# Cavia porcellus Q60488 (Murinoglobulin)

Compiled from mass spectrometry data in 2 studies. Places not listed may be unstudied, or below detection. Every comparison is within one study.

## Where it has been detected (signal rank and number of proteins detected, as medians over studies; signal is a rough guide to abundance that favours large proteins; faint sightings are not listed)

choroid; no. 92 of 6700 (1 study)
cochlea; no. 110 of 1300 (1 study)
sclera; no. 260 of 6100 (1 study)
retina; no. 3200 of 6600 (1 study)